SLC1A5 Neutral amino acid transporter B(0) in Bos taurus

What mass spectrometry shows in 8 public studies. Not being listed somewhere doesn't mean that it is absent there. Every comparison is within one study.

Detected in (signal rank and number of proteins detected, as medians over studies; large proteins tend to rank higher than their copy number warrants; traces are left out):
  peripheral blood lymphocytes [rank 390 of 1900 (1 study)]
  8-12 cell embryo [rank 740 of 1600 (1 study)]
  4-6 cell embryo [rank 990 of 1600 (1 study)]
  kidney [rank 1800 of 5200 (1 study)]
  blastocyst [rank 1100 of 2000 (1 study)]
  embryo [rank 1200 of 1700 (1 study)]
  myoblasts [rank 3200 of 4800 (1 study)]

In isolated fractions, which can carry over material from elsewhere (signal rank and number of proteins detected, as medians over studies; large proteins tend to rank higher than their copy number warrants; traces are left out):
  BL20 cells, extracellular vesicles (Bos taurus with Theileria annulata) [rank 40 of 810 (1 study)]
  rod outer segments, membranes [rank 730 of 2900 (1 study)]

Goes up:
  peripheral blood lymphocytes of cows whose calves had bovine neonatal pancytopenia (immune deviant phenotype) | pokeweed mitogen (48 h) vs unstimulated, in BNP immune deviant cows | 23× (n=2)

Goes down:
  small extracellular vesicles isolated by ultracentrifugation from foetal bovine serum | heat inactivation after EV depletion vs no heat inactivation | 4.2× (n=3)